RECQL4 (ATP-dependent DNA helicase Q4) in Homo sapiens

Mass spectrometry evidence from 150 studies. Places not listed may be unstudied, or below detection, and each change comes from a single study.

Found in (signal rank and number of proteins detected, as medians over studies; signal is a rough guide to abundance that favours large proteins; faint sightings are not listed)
  JJN-3 cells | no. 1900 of 8400 (1 study)
  D283 Med cells | no. 2100 of 9600 (1 study)
  RC-K8 cells | no. 2800 of 7800 (1 study)
  OCI-Ly1 cells | no. 2800 of 7900 (1 study)
  THP-1 cells | no. 2700 of 6100 (4 studies, 2000 to 3800)
  HPAC cells | no. 2800 of 6100 (1 study)
  U2OS cells | no. 3200 of 7500 (8 studies, middle half 3000 to 3600)
  Mast97 cells | no. 3600 of 8700 (1 study)
  KBM-7 cells | no. 3500 of 7500 (1 study)
  MAST109 cells | no. 3800 of 8700 (1 study)
  MOLM-13 cells | no. 3100 of 5800 (2 studies, 1300 to 5000)
  trophectoderm-like cells | no. 3900 of 8600 (1 study)
  HCT116 cells | no. 3500 of 6700 (11 studies, middle half 3400 to 4300)
  NCI-H660 cells | no. 4200 of 9500 (1 study)
  A375 cells | no. 3900 of 7900 (2 studies, 2600 to 5100)
  Merkel cell carcinoma xenograft tumor (Homo sapiens with Mus musculus) | no. 4600 of 11000 (1 study)
  Flp-In T-REx 293 cells | no. 4000 of 8300 (1 study)
  HEK293T cells | no. 4000 of 8000 (6 studies, 2000 to 5400)
  UM-UC-3 cells | no. 3200 of 5200 (1 study)
  NCI-H929 cells | no. 4200 of 8500 (1 study)
  HEK293 Flp-In cells | no. 4200 of 8400 (1 study)
  1321N1 cells | no. 4800 of 11000 (1 study)
  embryoid bodies | no. 4500 of 9500 (1 study)
  CD4+ T cells | no. 4000 of 7700 (1 study)
  NALM-6 cells | no. 4200 of 8100 (1 study)
  induced pluripotent stem cells | no. 4400 of 8800 (4 studies, 4200 to 6400)
  KCNR cells | no. 4400 of 8700 (1 study)
  SUM159PT cells | no. 3800 of 6400 (1 study)
  SNU-C5 cells (Homo sapiens with Escherichia coli) | no. 4600 of 9100 (1 study)
  HEK293 cells | no. 4300 of 8200 (10 studies, middle half 4200 to 4700)
  HAP1 cells | no. 4000 of 7100 (7 studies, 3300 to 4800)
  MEL202 R625G-DEG cells | no. 4300 of 7900 (1 study)
  SNU-C5 cells | no. 4400 of 8000 (1 study)
  RKO cells | no. 4200 of 7300 (2 studies, 3700 to 4700)
  Huh7 cells | no. 4900 of 9800 (3 studies, 3100 to 6800)
  prostate cancer cells | no. 4900 of 9600 (1 study)
  K562 cells | no. 4500 of 8200 (4 studies, 4100 to 5700)
  cultured breast cell line | no. 4300 of 6900 (1 study)
  PC-3 cells | no. 4400 of 7500 (3 studies, 3100 to 5300)
  iPSC-derived cardiomyocytes | no. 5400 of 11000 (1 study)
  MCF7 cells | no. 4400 of 7200 (9 studies, middle half 3700 to 5600)
  U937 cells | no. 4400 of 7300 (1 study)
  EBC-1 cells | no. 4400 of 7100 (1 study)
  SK-MEL-28 cells | no. 5400 of 11000 (1 study)
  HEL92.1.7 cells | no. 4000 of 5800 (1 study)
  HMC3 cells | no. 4800 of 8200 (1 study)
  VL-17A cells | no. 4200 of 6100 (1 study)
  Jurkat cells | no. 4900 of 8400 (2 studies, 3900 to 5900)
  colon cancer cells | no. 4200 of 6100 (1 study)
  LP-1 cells | no. 4800 of 8100 (1 study)
  HUVEC-CS cells | no. 4100 of 5900 (1 study)
  SEM cells | no. 4900 of 8100 (1 study)
  MDA-MB-468 cells | no. 5600 of 11000 (1 study)
  K029A cells | no. 4300 of 6300 (1 study)
  NB1 cells | no. 5100 of 8300 (2 studies, 4200 to 6000)
  SH-SY5Y cells | no. 5500 of 9400 (3 studies, 5000 to 6400)
  glioblastoma cells | no. 4900 of 7200 (1 study)
  LS180 cells | no. 6000 of 11000 (1 study)
  giant cell tumor of bone cells | no. 4900 of 7000 (1 study)
  HT-1080 cells | no. 5600 of 8200 (1 study)
  lymphoma cell lines | no. 5900 of 9100 (1 study)
  MM.1S cells | no. 5800 of 8300 (1 study)
  A549 cells | no. 5700 of 8200 (3 studies, 5100 to 6000)
  LNCaP cells | no. 6000 of 8800 (1 study)
  MIA PaCa-2 cells | no. 6000 of 8600 (1 study)

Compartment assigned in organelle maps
  nucleus | U2OS cells, NCI-H1975 cells, NCI-H2009 cells, HEK293 cells
  high-density nucleosol, including ribosome | HCC827 cells, MCF7 cells, NCI-H322 cells

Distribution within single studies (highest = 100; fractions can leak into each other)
  haematopoietic and lymphoid cancer cell lines 100, pleura cancer cell lines 87, urinary tract cancer cells 70, ovary cancer cell lines 67, down to liver cancer cell lines 43
  HCC1937 cells 100, HCC1569 cells 95, HCC1187 cells 74, BT-549 cells 73, down to LCC2 cells 53
  HCC1143 cells 100, HCC1419 cells 90, T47D cells 72, MDA-MB-157 cells 67, down to SUM149PT cells 45
  HPAC cells 100, MIA PaCa-2 cells 20, SW1990 cells 12, AsPC-1 cells 10, down to PANC-1 cells 2

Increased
  human A549-ACE2 cells | DZNep vs vehicle, mock-infected | quantified only in mock DZNep (n=4)
  primary B cells isolated from human peripheral blood and cultured | EBV infection (4 days) vs uninfected | 9.4× (n=3)
  primary B cells isolated from human peripheral blood and cultured | EBV infection (7 days) vs uninfected | 7.6× (n=3)
  primary B cells isolated from human peripheral blood and cultured | EBV infection (14 days) vs uninfected | 5.9× (n=3)
  primary B cells isolated from human peripheral blood and cultured | EBV infection (28 days) vs uninfected | 5.8× (n=3)
  human HT-1080 cells | NCGC-6782 (1 µM, 24 h) vs DMSO | 1.7× (n=4)
  human induced pluripotent stem cells differentiated into keratinocytes in culture | passage 0 vs day 17 of differentiation | 1.5× (n=5)

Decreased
  human A375 melanoma cells | riboflavin-deficient vs 1 µM riboflavin medium, 96 h | 1.6× (n=5)
  human A375 melanoma cells | riboflavin-deficient vs 1 µM riboflavin medium, 144 h | quantified only in riboflavin 144 h (n=5)
  human A375 melanoma cells | CR-1-31-B (10 nM, 36 h) vs DMSO | quantified only in A375 DMSO (n=4)
  10-week cortical organoids differentiated from human induced pluripotent stem cells vs human induced pluripotent stem cells (UCLiOO017-A-1 line) | cortical organoids (IDMA medium) vs undifferentiated iPSCs | quantified only in iPSC (n=3)
  cultured human cells | covalent PIN1 inhibitor CL41 vs DMSO | 1.9× (n=2)
  cultured human cells | covalent PIN1 inhibitor CL71 vs DMSO | 1.5× (n=2)
  patient-derived GNS166 glioma stem cells cultured as adherent neural stem cell cultures | 5 µM FRB56 vs untreated | 2× (n=4)
  human HCC827 lung adenocarcinoma cells | gefitinib-resistant HCC827/GR vs parental HCC827 | quantified only in HCC827 parental (n=3)
  human HCT-116 colon cancer cells | CB039 (24 h) vs DMSO | 1.7× (n=4)
  human HCT-116 colon cancer cells | CB093 (24 h) vs DMSO | 1.6× (n=4)
  human HCT116 cells with auxin-inducible degron-tagged UPF1 | auxin-induced UPF1 depletion (18 h) vs DMSO | 1.5× (n=5)
  human HCT116 cells with auxin-inducible degron-tagged UPF1 | auxin-induced UPF1 depletion (24 h) vs DMSO | 2.2× (n=4)
  human HEK293 wild-type cells | hypoxia (1% O2, 1 week) vs normoxia (21% O2) | 1.7× (n=3)
  human HEK293T cells | chronic heat stress 39 °C for 1 day vs 37 °C, wild type | 2.2× (n=3)
  human HEK293T cells | chronic heat stress 39 °C for 1 day vs 37 °C, Hsp90α knockout | 1.7× (n=3)
  human HEK293T cells | chronic heat stress 39 °C for 1 day vs 37 °C, Hsp90β knockout | 1.6× (n=3)
  human HEK293T cells | chronic heat stress 39 °C for 4 days vs 37 °C, Hsp90β knockout | 1.6× (n=3)
  human HEK293T cells | DMAC1 knockout vs wild type | 1.5× (n=3)
  human HEK293T cells | MG132 vs DMSO in complete medium | 2× (n=4)
  human HEK293T cells | MLN4924 vs DMSO in complete medium | 1.6× (n=4)
  human HEK293T cells | MG132 vs DMSO in cysteine-free medium | 1.8× (n=4)
  human HT29 colorectal cancer cells | PHD2 and GSTP1 double knockout vs control | 2.9× (n=3)
  human Huh7 cells | 10 µM DUBTAC A1 (48 h) vs DMSO | 1.6× (n=3)
  NP-40-insoluble fraction of human IMR90 lung fibroblasts | replicative senescent vs proliferative | 2.3× (n=4)
  proliferative early-passage human IMR90 lung fibroblasts | DMAG-17 (3 days) vs untreated | quantified only in untreated (n=3)
  proliferative early-passage human IMR90 lung fibroblasts | serum starvation (0.01% FBS, 1 day) vs complete medium | quantified only in untreated (n=3)
  human IMR90 lung fibroblasts | replicative senescent vs proliferative cells | 1.5× (n=4)
  human IMR90 lung fibroblasts | replicative senescence vs proliferative | 1.6× (n=4)
  human IMR90 lung fibroblasts | replicative senescence vs proliferative, both treated with 8 uM Bortezomib for 4 h | 1.5× (n=4)
  induced hepatocytes differentiated from human iPSCs in culture vs human induced pluripotent stem cells | induced hepatocytes vs iPSCs, both control | quantified only in iPSC control (n=5)
  H9 human embryonic stem cells differentiating into induced neurons by NGN2 induction | day 1 vs day 0 of neuronal differentiation | 1.4× (n=2)
  H9 human embryonic stem cells differentiating into induced neurons by NGN2 induction | day 2 vs day 0 of neuronal differentiation | 1.6× (n=2)
  H9 human embryonic stem cells differentiating into induced neurons by NGN2 induction | day 4 vs day 0 of neuronal differentiation | 2.6× (n=2)
  H9 human embryonic stem cells differentiating into induced neurons by NGN2 induction | day 6 vs day 0 of neuronal differentiation | 2.3× (n=2); this study has 3 more such comparisons
  human iPSC-derived cells carrying doxycycline-inducible NGN2, cultured feeder-free | day 14 of neuronal induction vs undifferentiated iPSCs | quantified only in iPSC (n=3)
  human iPSC-derived cardiomyocytes | day 60 vs day 5 of maturation, wild type | quantified only in WT day 5 (n=3)
  human iPSC-derived cardiomyocytes | day 60 vs day 5 of maturation, cTnC D65A mutant | 3.3× (n=3)
  human induced pluripotent stem cells differentiated into keratinocytes in culture | day 17 of differentiation vs day 0 | 3.1× (n=5)
  human KOLF2.1J iPSCs differentiated into neurons in culture | day 3 of neuronal differentiation vs undifferentiated iPSCs | 2.6× (n=5)
  human KOLF2.1J iPSCs differentiated into neurons in culture | day 7 of neuronal differentiation vs undifferentiated iPSCs | 17× (n=5)
  human KOLF2.1J iPSCs differentiated into neurons in culture | day 10 of neuronal differentiation vs undifferentiated iPSCs | 26× (n=5)
  human KOLF2.1J iPSCs differentiated into neurons in culture | day 14 of neuronal differentiation vs undifferentiated iPSCs | quantified only in day 0 (n=5)
  human Ff-I01 iPSCs differentiated into hepatocyte-like cells in 2D culture | day 7 of differentiation vs day 0 iPSCs | 1.8× (n=3)
  human Ff-I01 iPSCs differentiated into hepatocyte-like cells in 2D culture | day 9 of differentiation vs day 0 iPSCs | 2× (n=3)
  human Ff-I01 iPSCs differentiated into hepatocyte-like cells in 2D culture | day 11 of differentiation vs day 0 iPSCs | 2.2× (n=3)
  human Ff-I01 iPSCs differentiated into hepatocyte-like cells in 2D culture | day 13 of differentiation vs day 0 iPSCs | 3.3× (n=3)
  human Ff-I01 iPSCs differentiated into hepatocyte-like cells in 2D culture | day 17 of differentiation vs day 0 iPSCs | 3.8× (n=2)
  human K562 leukemia cells | CDS2 knockout vs control sgRNA | 1.6× (n=4)
  lysosomes isolated by Lyso-IP from human K562 CRISPRi cells (total lysosomal extract) | ATP6V1E1 knockdown vs non-targeting control | 3.2× (n=3)
  human LNCaP cells | compound T (48 h) vs DMSO | 2.3× (n=3)
  human MCF7 breast cancer cells | STARD7 shRNA knockdown vs control shRNA | 1.8× (n=3)
  human MDA-MB-231 breast cancer cells | palbociclib (7 days) vs DMSO, in serum-containing medium | 1.3× (n=2)
  human MM.1S multiple myeloma cells | E14 (1 µM, 18 h) vs DMSO | 1.8× (n=4)
  human MOLM-14 acute myeloid leukemia cells | crenolanib plus HPI-1 combination vs DMSO control | 1.4× (n=3)
  human NB1 neuroblastoma cells | ALKAL2 with lorlatinib vs ALKAL2 alone, 24 h | 1.3× (n=2)
  human NCI-H1944 lung adenocarcinoma cells | IFN-γ (48 h) vs no IFN-γ, both with PTP4A1 siRNA | 1.4× (n=3)
  human OCI-Ly18 diffuse large B cell lymphoma cells | DOT1L inhibitor plus EZH2 inhibitor vs DMSO | 1.5× (n=4)
  human OMM2.5 uveal melanoma cells expressing Cas9 with a doxycycline-inducible CDS2 sgRNA | doxycycline-induced CDS2 knockout vs DMSO vehicle | 2.6× (n=3)
  human OVCAR3 ovarian cancer cells | wheldone (1 µM, 24 h) vs DMSO | 1.7× (n=3)
  human PANC-1 pancreatic cancer cells | RMC-7977 (168 h) vs DMSO | 2.2× (n=3)
  human PaTu-8902 pancreatic cancer cells | 5 uM brequinar (7 days) vs DMSO | 1.7× (n=3)
  human PC3 cells | compound T (48 h) vs DMSO | 2× (n=3)
  human SH-SY5Y neuroblastoma cells | differentiated vs undifferentiated, wild type | quantified only in Undiff WT (n=3)
  human SH-SY5Y neuroblastoma cells | differentiation for 10 days vs undifferentiated, wild type | quantified only in WT undifferentiated (n=3)
  human SK-MEL-2 melanoma cells | CDS2 knockout vs control sgRNA | 1.6× (n=4)
  human SKOV3-IP1 ovarian cancer cells | 500 nM decitabine vs untreated | quantified only in control (n=3)
  human SW1222 colorectal cancer cells | hypoxia vs normoxia, both at pH 6.4 | 2.6× (n=3)
  human SW1222 colorectal cancer cells | acidic pH 6.4 vs pH 7.4, both in hypoxia | 1.8× (n=3)
  human naive pluripotent stem cells differentiated in 2D culture toward trophectoderm | 2% DMSO vs N2B27 medium without DMSO | 1.5×
  human U2OS osteosarcoma cells | Nutlin-3a (24 h) vs DMSO, in parental cells | 2.3× (n=10)
  human U2OS osteosarcoma cells | Nutlin-3a (24 h) vs DMSO, in RFX7 knock-out cells | 1.9× (n=10)
  human U2OS cells | EL133 vs DMSO | 1.7× (n=4)
  human VL-17A cells (HepG2 derivative overexpressing alcohol dehydrogenase and CYP2E1) | 100 mM ethanol for 48 h vs untreated | 1.6× (n=5)

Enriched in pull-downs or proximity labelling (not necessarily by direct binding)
  Strep-HA-tag pull-downs from doxycycline-induced human HEK293 Flp-In T-REx cells | N-terminally tagged UBASH3B pull-down vs GFP control pull-down | 2.4× (n=3)
  anti-FLAG pull-downs from human HEK293T cells | FLAG-SCRIB pull-down vs control pull-down | quantified only in SCRIB bait (n=9)
  human 293T cells | organic solvent extraction followed by Ti4+-IMAC capture vs total cell lysate | quantified only in Ti4+-IMAC capture (n=3)
  streptavidin pull-downs with biotinylated monobodies from human K562 cell lysate | AS25 monobody pull-down vs HA4 Y87A control monobody pull-down | 23× (n=3)
  streptavidin pull-downs of biotinylated proteins from human RKO cells expressing TurboID-TRIM52 vs streptavidin pull-downs of biotinylated proteins from human RKO cells expressing TurboID-EGFP | TurboID-TRIM52 pull-down vs TurboID-EGFP pull-down, both with epoxomicin | 3.7× (n=3)
  nucleic acid affinity pull-downs from lysates of human THP-1 cells | poly(I:C) vs poly(C) | 2.8× (n=4)

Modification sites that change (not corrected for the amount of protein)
  S101 phosphorylation (O94761): human cardiac myocytes (HCM) in culture | 10% serum (10 min) vs untreated | 23× higher (n=4)
  S101 phosphorylation (O94761): human DLD-1 cells | 10% serum (10 min) vs untreated | 6.1× higher (n=4)
  S101 phosphorylation (O94761): human ML-1 cells | 10% serum (10 min) vs untreated | 10× higher (n=4)
  S185 phosphorylation (O94761): human BT-474 cells | 10% serum (10 min) vs untreated | 3.1× lower (n=4)
  S185 phosphorylation (O94761): human cardiac myocytes (HCM) in culture | 10% serum (10 min) vs untreated | 1.5× lower (n=4)
  S185 phosphorylation (O94761): human DLD-1 cells | 10% serum (10 min) vs untreated | 1.9× lower (n=4)
  S251 phosphorylation (O94761): human NCI-H358 lung cancer cells | MRTX1257 (72 h) vs DMSO | 1.4× lower (n=4)
  S251 phosphorylation (O94761): human OVCAR5 ovarian cancer cells | cisplatin for 24 h vs untreated, V5-CT45 cells | 2.2× higher (n=4)
  S251 phosphorylation (O94761): human OVCAR-8 ovarian cancer cells | brigatinib (2.5 µM, 24 h) vs untreated | 1.4× higher (n=3)
  S251 phosphorylation (O94761): human RPE1 epithelial cells | DYRK1B-SFB overexpression (doxycycline, 36 h) vs DYRK1B control line | 1.7× lower (n=2)
  S27 phosphorylation (O94761): human BL-2 Burkitt lymphoma cells | 30 min anti-IgM stimulation vs unstimulated, both with DMSO solvent | 2.6× higher (n=2)
  S27 phosphorylation (O94761): human BT-474 cells | 10% serum (10 min) vs untreated | 16× higher (n=4)
  S27 phosphorylation (O94761): human cardiac myocytes (HCM) in culture | 10% serum (10 min) vs untreated | 5.6× higher (n=4)
  S27 phosphorylation (O94761): human D425 medulloblastoma cells | bFGF (50 ng/ml, 5 min) vs PBS, both with Prostetin pretreatment | 1.6× higher (n=3)
  S27 phosphorylation (O94761): human DLD-1 cells | 10% serum (10 min) vs untreated | 12× higher (n=4)
  S27 phosphorylation (O94761): human NCI-H358 lung cancer cells | MRTX1257 (24 h) vs DMSO | 3.3× lower (n=4)
  S27 phosphorylation (O94761): human HaCaT cells | 10% serum (10 min) vs untreated | 17× higher (n=4)
  S27 phosphorylation (O94761): human HepG2 cells | 10% serum (10 min) vs untreated | 2.8× higher (n=4)
  S27 phosphorylation (O94761): human MCF7 breast cancer cells | EGF 5 nM (10 min) vs unstimulated in LTED cells | 7.7× higher (n=3)
  S27 phosphorylation (O94761): human MIA PaCa-2 cells | 10% serum (10 min) vs untreated | 2.2× higher (n=4)
  S27 phosphorylation (O94761): human ML-1 cells | 10% serum (10 min) vs untreated | 3.3× higher (n=4)
  S27 phosphorylation (O94761): human SW837 colorectal cancer cells | MRTX1257 (24 h) vs DMSO | 1.4× lower (n=4)
  S323 phosphorylation (O94761): human NCI-H358 lung cancer cells | MRTX1257 (24 h) vs DMSO | 1.3× lower (n=4)
  S323 phosphorylation (O94761): human ML-1 cells | 10% serum (10 min) vs untreated | 1.7× higher (n=4)
  S323 phosphorylation (O94761): human OVCAR5 ovarian cancer cells | cisplatin for 24 h vs untreated, V5 control cells | 2.2× lower (n=4)
  S323 phosphorylation (O94761): human OVCAR5 ovarian cancer cells | cisplatin for 24 h vs untreated, V5-CT45 cells | 2.3× lower (n=4)